rpb-5 (DNA-directed RNA polymerases I, II, and III subunit RPABC1), Caenorhabditis elegans

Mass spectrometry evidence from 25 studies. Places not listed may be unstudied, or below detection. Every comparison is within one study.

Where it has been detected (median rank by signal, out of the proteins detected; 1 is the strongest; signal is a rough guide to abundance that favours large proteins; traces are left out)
* gonad | #700 of 2500 (1 study)
* whole body | #1600 of 5100 (7 studies, 870 to 2400)
* dauer larva | #1400 of 3100 (1 study)
* whole animal | #1700 of 4700 (4 studies, 900 to 3000)
* larva | #1500 of 3300 (1 study)
* young adult | #1900 of 5200 (2 studies, 1700 to 2000)
* adult worm | #1200 of 2100 (1 study)
* whole organism | #1900 of 4500 (5 studies, 1300 to 3000)
* L4 larva | #2300 of 6000 (1 study)
* gravid adult | #1900 of 3400 (1 study)

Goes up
* whole adult Caenorhabditis elegans worms fed E. coli HT115; ncl-1 RNAi vs control RNAi at adult day 6: 1.6-fold (n=5)
* whole adult Caenorhabditis elegans worms fed E. coli HT115; ncl-1 RNAi vs control RNAi at adult day 12: 1.7-fold (n=5)

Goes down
* insoluble fraction of lysate from non-synchronized hsp-17 deletion Caenorhabditis elegans heated at 37 °C; added Sip1 vs no added chaperone: 1.6-fold (n=4)

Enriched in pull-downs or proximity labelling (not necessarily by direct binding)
* GFP-Trap pull-downs from Caenorhabditis elegans; GCN-1 pull-down vs N2 control: 2.2-fold (n=3)
* streptavidin pull-downs from Caenorhabditis elegans worms; UFD-3 TurboID pull-down vs no TurboID control: 3.7-fold (n=3)
* anti-OLLAS pull-downs from young adult Caenorhabditis elegans; RPB-9::OLLAS pull-down vs wild-type N2 control pull-down: 5.4-fold (n=4, technical repeats)

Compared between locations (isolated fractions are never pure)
* Caenorhabditis elegans; gonad vs intestine, single-worm tissue: 11-fold higher (n=6)
* Caenorhabditis elegans; gonad vs intestine, tissue pooled from five worms: 2.1-fold higher (n=4)
* Caenorhabditis elegans; gonad vs intestine: 9.9-fold higher (n=3)